Title: Homo sapiens SART3 (Spliceosome associated factor 3, U4/U6 recycling protein) (entries 1 to 233 of 933)

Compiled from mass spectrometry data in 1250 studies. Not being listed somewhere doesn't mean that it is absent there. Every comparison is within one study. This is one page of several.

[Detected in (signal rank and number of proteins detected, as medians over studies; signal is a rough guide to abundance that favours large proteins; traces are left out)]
- KMS-34 cells | no. 160 of 4700 (1 study)
- SNU-423 cells | no. 220 of 6600 (1 study)
- Hep3B2.1-7 cells | no. 240 of 6600 (1 study)
- NALM-6 cells | no. 310 of 8100 (1 study)
- embryoid bodies | no. 320 of 7200 (1 study)
- NCI-H660 cells | no. 380 of 9500 (1 study)
- RC-K8 cells | no. 380 of 7800 (1 study)
- CHP-212 cells | no. 190 of 1900 (1 study)
- GSC456 glioblastoma stem cells | no. 370 of 7000 (1 study)
- iPSC-derived neuronal cells | no. 390 of 7600 (1 study)
- NCI-H1568 cells | no. 380 of 7200 (1 study)
- KBM-7 cells | no. 390 of 7500 (1 study)
- K029A cells | no. 370 of 6600 (1 study)
- MD55A3 cells | no. 450 of 7700 (1 study)
- GP2d cells | no. 400 of 6200 (1 study)
- iPSC-derived neural cells | no. 500 of 8300 (1 study)
- medulloblastoma tumor | no. 510 of 8300 (1 study)
- iPSC-derived retinal pigment epithelium | no. 500 of 7600 (1 study)
- KM12L4a cells | no. 430 of 5600 (1 study)
- Merkel cell carcinoma xenograft tumor (Homo sapiens with Mus musculus) | no. 600 of 11000 (1 study)
- KM12 cells | no. 430 of 5500 (2 studies, 290 to 570)
- pancreatic neuroendocrine neoplasm | no. 490 of 7000 (1 study)
- naive T cells | no. 430 of 5400 (1 study)
- MKL-1 cells (Homo sapiens with Merkel cell polyomavirus) | no. 390 of 3900 (1 study)
- ovarian clear cell carcinoma cells | no. 490 of 6100 (1 study)
- KCNR cells | no. 590 of 8700 (1 study)
- Huh7 cells (Homo sapiens with SARS coronavirus) | no. 520 of 6500 (1 study)
- osteosarcoma cells | no. 540 of 7100 (1 study)
- MEL202 R625G-DEG cells | no. 580 of 7900 (1 study)
- U1 cells (Homo sapiens with Human immunodeficiency virus 1) | no. 530 of 6400 (1 study)
- medulloblastoma | no. 580 of 7700 (2 studies, 490 to 660)
- memory T cells | no. 490 of 5500 (1 study)
- 1BR3-hTERT cells | no. 570 of 7400 (1 study)
- peripheral blood mononuclear cells | no. 520 of 5900 (5 studies, 220 to 2100)
- MAST109 cells | no. 630 of 8700 (1 study)
- MCF7 and T47D cells | no. 590 of 7400 (1 study)
- A549 cells (Homo sapiens with Simian adenovirus Y25 with Severe acute respiratory syndrome coronavirus 2) | no. 550 of 6400 (1 study)
- A549-hACE2 cells (Homo sapiens with Severe acute respiratory syndrome coronavirus 2) | no. 570 of 6700 (1 study)
- chronic lymphocytic leukemia cells | no. 430 of 3800 (3 studies, 300 to 640)
- A549-hACE2 cells | no. 570 of 6700 (1 study)
- OCI-Ly1 cells | no. 620 of 7900 (1 study)
- lymphoblastoid cells | no. 430 of 3600 (2 studies, 310 to 540)
- testis | no. 540 of 5700 (1 study)
- CD4+CCR6+ T cells | no. 510 of 5000 (1 study)
- CD34+ hematopoietic stem/progenitor cells | no. 600 of 7000 (1 study)
- HaCaT cells (Homo sapiens with Human alphaherpesvirus 1) | no. 550 of 5800 (1 study)
- spleen | no. 420 of 3200 (1 study)
- CHME3 cells | no. 450 of 3800 (1 study)
- Ewing sarcoma xenograft tumors (Homo sapiens with Mus musculus) | no. 550 of 5600 (1 study)
- LS180 cells | no. 770 of 11000 (1 study)
- cortical plate | no. 380 of 2600 (1 study)
- TEX cells | no. 630 of 6800 (1 study)
- THP-1 macrophages (Homo sapiens with Vaccinia virus) | no. 650 of 7200 (1 study)
- D283 Med cells | no. 750 of 9600 (1 study)
- HFFF-TERT fibroblasts (Homo sapiens with Human betaherpesvirus 5) | no. 640 of 7000 (2 studies, 550 to 730)
- Mast97 cells | no. 720 of 8700 (1 study)
- WaGa cells (Homo sapiens with Merkel cell polyomavirus) | no. 500 of 4200 (1 study)
- Ewing sarcoma cells | no. 670 of 7300 (1 study)
- T2 cells | no. 540 of 4700 (1 study)
- 1321N1 cells | no. 830 of 11000 (1 study)
- NB1 cells | no. 730 of 8300 (2 studies, 280 to 1200)
- ML-2 cells | no. 610 of 5800 (1 study)
- NCI-H929 cells | no. 740 of 8500 (1 study)
- Kasumi-1 cells | no. 540 of 4500 (3 studies, 540 to 880)
- Huh7 cells (Homo sapiens with MERS coronavirus) | no. 670 of 6900 (1 study)
- LS1034 cells | no. 720 of 7900 (1 study)
- peripheral blood leukocytes | no. 520 of 4100 (1 study)
- ventricular zone | no. 420 of 2600 (1 study)
- cultured breast cell line | no. 680 of 6900 (1 study)
- giant cell tumor of bone cells | no. 690 of 7000 (1 study)
- naive pluripotent stem cells | no. 540 of 4300 (1 study)
- skin tumor | no. 670 of 6500 (1 study)
- tumor | no. 660 of 6200 (1 study)
- HepaRG cells | no. 380 of 2000 (1 study)
- retinal pigment epithelium | no. 720 of 7100 (1 study)
- SNU-C5 cells (Homo sapiens with Escherichia coli) | no. 810 of 9100 (1 study)
- stem cell-derived cerebral organoids | no. 640 of 5600 (1 study)
- urothelial tumoroids | no. 530 of 3800 (1 study)
- PeTa cells | no. 530 of 3700 (1 study)
- fibroblasts (Homo sapiens with Human betaherpesvirus 5) | no. 730 of 6900 (1 study)
- HFFF2 cells | no. 720 of 6700 (1 study)
- LNCaP AI cells | no. 730 of 6700 (1 study)
- lymphoma cell lines | no. 860 of 9100 (1 study)
- COR-L24 cells | no. 830 of 8500 (1 study)
- SNU-C5 cells | no. 800 of 8000 (1 study)
- MOLT-4 cells | no. 670 of 5600 (2 studies, 500 to 840)
- fibroblasts (Homo sapiens with Murine respirovirus) | no. 780 of 7300 (1 study)
- A549 cells (Homo sapiens with Human adenovirus C serotype 5) | no. 680 of 5600 (1 study)
- valve interstitial cells | no. 800 of 7600 (1 study)
- cultured cancer cells | no. 840 of 8300 (1 study)
- cortical organoids | no. 650 of 4900 (4 studies, 400 to 1400)
- urothelial tumor cells | no. 570 of 3700 (1 study)
- KM12C cells | no. 770 of 6800 (1 study)
- HFFF-TERT fibroblasts (Homo sapiens with human cytomegalovirus) | no. 720 of 5800 (1 study)
- SCC13 cells | no. 620 of 4400 (1 study)
- HCCLM3 cells | no. 730 of 5800 (1 study)
- intestine | no. 490 of 2600 (1 study)
- RKO cells | no. 700 of 5200 (9 studies, middle half 640 to 890)
- OECM-1 cells | no. 790 of 6700 (1 study)
- LM2 cells | no. 830 of 7400 (1 study)
- Patu-T cells | no. 510 of 2800 (1 study)
- SK-N-BE(2) cells (Homo sapiens with Human alphaherpesvirus 3) | no. 740 of 5600 (1 study)
- JJN-3 cells | no. 920 of 8400 (1 study)
- ACHN cells | no. 590 of 3400 (1 study)
- urothelial cells | no. 870 of 7500 (1 study)
- low-grade serous ovarian cancer cells | no. 590 of 3400 (1 study)
- U937 cells | no. 740 of 5400 (6 studies, 370 to 1400)
- A673 cells | no. 780 of 5900 (2 studies, 650 to 910)
- dentate gyrus | no. 710 of 4900 (1 study)
- Huh7 cells (Homo sapiens with Severe acute respiratory syndrome coronavirus 2) | no. 780 of 5900 (2 studies, 700 to 860)
- SH-SY5Y cells | no. 860 of 7100 (16 studies, middle half 620 to 1100)
- SK-N-BE(2) cells | no. 830 of 6600 (2 studies, 740 to 930)
- BT-549 cells | no. 790 of 5900 (4 studies, 440 to 1700)
- 293T cells (Homo sapiens with Severe acute respiratory syndrome coronavirus 2) | no. 900 of 7600 (1 study)
- SEM cells | no. 930 of 8100 (1 study)
- peripheral blood AML blasts | no. 770 of 5500 (1 study)
- NCM460 cells | no. 380 of 1300 (1 study)
- patient-derived tumoroids | no. 840 of 6600 (1 study)
- H9 embryonic stem cells | no. 700 of 4600 (1 study)
- thymus | no. 580 of 3100 (1 study)
- urothelial cells (Homo sapiens with BK polyomavirus) | no. 910 of 7500 (1 study)
- CD34+ bone marrow cells | no. 670 of 4100 (1 study)
- MFM223 and MDA-MB-231 cells | no. 880 of 6900 (1 study)
- P12-ICHIKAWA cells | no. 610 of 3300 (1 study)
- AML blasts | no. 810 of 5800 (2 studies, 700 to 920)
- SW480 and SW620 cells | no. 640 of 3700 (1 study)
- iPSC-derived astrocytes (Homo sapiens with JC polyomavirus) | no. 930 of 7600 (1 study)
- KYSE-270 cells | no. 970 of 8300 (1 study)
- pleura | no. 800 of 5500 (1 study)
- conventional CD4+ T cells | no. 590 of 3000 (1 study)
- MDA-MB-435 cells | no. 490 of 2000 (1 study)
- cancer cell lines | no. 910 of 6900 (2 studies, 780 to 1000)
- Burkitt lymphoma tumor | no. 760 of 4900 (1 study)
- peripheral blood leukemia cells | no. 820 of 5600 (3 studies, 800 to 870)
- HPB-ALL cells | no. 620 of 3200 (1 study)
- pancreas | no. 810 of 5400 (4 studies, 560 to 1400)
- NB4 cells | no. 770 of 4900 (2 studies, 680 to 870)
- mammary epithelial and breast cancer cell lines | no. 720 of 4300 (1 study)
- NT2-D1 cells | no. 770 of 4800 (1 study)
- gastric cancer cell lines | no. 960 of 7500 (1 study)
- KM12SM cells | no. 910 of 6700 (1 study)
- SET-2 cells | no. 860 of 5900 (1 study)
- CD3+ T cells | no. 620 of 3100 (1 study)
- Flp-In T-REx 293 cells | no. 1000 of 8300 (1 study)
- neural stem cells | no. 1000 of 8400 (2 studies, 710 to 1300)
- differentiated neural progenitor cells | no. 870 of 5900 (1 study)
- telencephalic organoids | no. 870 of 5900 (1 study)
- NT2 cells | no. 880 of 6100 (2 studies, 680 to 1100)
- VCaP cells | no. 900 of 6300 (2 studies, 550 to 1200)
- TT cells | no. 1000 of 8100 (1 study)
- kidney tubular epithelial cells | no. 1100 of 9200 (1 study)
- renal proximal tubular epithelial cells | no. 990 of 7500 (1 study)
- ALL-SIL cells | no. 660 of 3300 (1 study)
- SW1710 cells | no. 580 of 2500 (1 study)
- KARPAS-45 cells | no. 660 of 3400 (1 study)
- SIG-M5 cells | no. 880 of 5800 (1 study)
- acute myeloid leukemia cells | no. 750 of 4300 (1 study)
- TIG-3 cells | no. 950 of 6700 (1 study)
- neurons | no. 880 of 5800 (1 study)
- PNT1A cells | no. 850 of 5300 (1 study)
- SK-N-SH cells (Homo sapiens with Severe acute respiratory syndrome coronavirus 2) | no. 800 of 4600 (1 study)
- HFFF2 cells (Homo sapiens with Human betaherpesvirus 5) | no. 960 of 6800 (1 study)
- JeKo-1 cells | no. 870 of 5500 (1 study)
- HLE-B3 cells | no. 800 of 4600 (1 study)
- LOUCY cells | no. 710 of 3600 (1 study)
- PEER cells | no. 690 of 3400 (1 study)
- renal proximal tubular epithelial cells (Homo sapiens with BK polyomavirus) | no. 1000 of 7500 (1 study)
- neural progenitor cells | no. 900 of 5700 (5 studies, 860 to 1200)
- SW1463 cells | no. 1100 of 8600 (1 study)
- HT-29 cells | no. 1000 of 7500 (5 studies, 510 to 1800)
- UPMD2 cells | no. 680 of 3200 (1 study)
- HEL92.1.7 cells | no. 920 of 5800 (1 study)
- iPSC-derived cardiac cells | no. 1000 of 6800 (1 study)
- regulatory T cells | no. 670 of 3100 (1 study)
- UPMM3 cells | no. 690 of 3200 (1 study)
- HSB-2 cells | no. 700 of 3300 (1 study)
- KG-1a cells | no. 940 of 6000 (1 study)
- Caco-2 cells (Homo sapiens with Severe acute respiratory syndrome coronavirus 2) | no. 860 of 5100 (4 studies, 800 to 960)
- HPNE cells | no. 860 of 4900 (1 study)
- HFFF-TERT fibroblasts | no. 1000 of 6900 (2 studies, 790 to 1200)
- SU.86.86 cells | no. 1100 of 7900 (1 study)
- UT-7 cells | no. 940 of 5900 (1 study)
- CCRF-CEM cells | no. 740 of 3600 (1 study)
- RPMI-8226 cells | no. 860 of 4900 (3 studies, 390 to 1900)
- A549 cells (Homo sapiens with Influenza B virus) | no. 900 of 5300 (1 study)
- SW48 cells | no. 730 of 3400 (1 study)
- DAOY cells | no. 970 of 5900 (2 studies, 570 to 1400)
- gastric tumor tissue immune cells | no. 510 of 1600 (1 study)
- H441 cells | no. 1100 of 7600 (3 studies, 810 to 1200)
- A-498 cells | no. 920 of 5300 (2 studies, 780 to 1100)
- ME-1 cells | no. 960 of 5800 (1 study)
- GAMG cells | no. 1100 of 7000 (2 studies, 920 to 1200)
- HFFF-TERT fibroblasts (Homo sapiens with Vaccinia virus) | no. 1100 of 6900 (2 studies, 850 to 1300)
- HUVEC-CS cells | no. 970 of 5900 (1 study)
- iPSC-derived neurons | no. 1000 of 6800 (6 studies, 420 to 2500)
- fibroblasts (Homo sapiens with human cytomegalovirus) | no. 1000 of 6600 (1 study)
- Calu-3 cells | no. 1100 of 7400 (2 studies, 650 to 1500)
- HL-60 cells | no. 860 of 4500 (6 studies, 420 to 2100)
- 22Rv1 cells | no. 910 of 5100 (8 studies, middle half 690 to 1100)
- bone marrow plasma cells | no. 900 of 4900 (2 studies, 450 to 1300)
- AsPC-1 cells | no. 800 of 4000 (3 studies, 570 to 970)
- Ishikawa cells | no. 940 of 5400 (2 studies, 320 to 1600)
- induced pluripotent stem cells | no. 1100 of 7000 (20 studies, middle half 850 to 1300)
- A549 cells (Homo sapiens with Influenza A virus) | no. 1100 of 7100 (4 studies, 610 to 1700)
- SD-1 cells | no. 970 of 5700 (1 study)
- HCT116 cells | no. 920 of 5100 (34 studies, middle half 760 to 1100)
- luminal progenitor cells | no. 990 of 5800 (1 study)
- iPS cells | no. 750 of 3400 (5 studies, 520 to 1400)
- LUHMES cells | no. 890 of 4700 (2 studies, 670 to 1100)
- MRC-5 cells (Homo sapiens with Simian adenovirus Y25 with Severe acute respiratory syndrome coronavirus 2) | no. 1000 of 5900 (1 study)
- HAP1 cells | no. 1100 of 7000 (12 studies, middle half 830 to 1400)
- osteoblasts | no. 1100 of 7100 (1 study)
- iPSC-derived microglia | no. 900 of 4800 (4 studies, 470 to 2100)
- double-positive cells | no. 990 of 5800 (1 study)
- Caco-2 cells | no. 920 of 4900 (6 studies, 860 to 1200)
- trophectoderm-like cells | no. 1200 of 8600 (1 study)
- Calu-3 cells (Homo sapiens with Severe acute respiratory syndrome coronavirus 2) | no. 1100 of 7400 (4 studies, 670 to 2100)
- hematopoietic stem cells | no. 780 of 3500 (1 study)
- SUIT-2.028 cells | no. 560 of 1700 (1 study)
- pelvis bone marrow | no. 990 of 5500 (1 study)
- MOLT-16 cells | no. 780 of 3400 (1 study)
- umbilical cord blood | no. 630 of 2200 (1 study)
- PSN1 cells | no. 1300 of 8900 (1 study)
- neural stem cell spheroids | no. 690 of 2600 (1 study)
- patient-derived glioblastoma cells | no. 860 of 4100 (1 study)
- induced neurons | no. 1000 of 5900 (5 studies, 960 to 1600)
- RD cells | no. 1200 of 7700 (2 studies, 1000 to 1300)
- LNCaP cells | no. 960 of 5000 (8 studies, middle half 640 to 1100)
- A2780 cells | no. 1200 of 7300 (3 studies, 1000 to 1400)
- A375 cells | no. 1000 of 5900 (14 studies, middle half 880 to 1400)
- HBLAK cells | no. 670 of 2400 (1 study)
- HSMM-C3 cells | no. 880 of 4100 (1 study)
- SK-MEL-28 cells | no. 1100 of 7000 (2 studies, 1100 to 1200)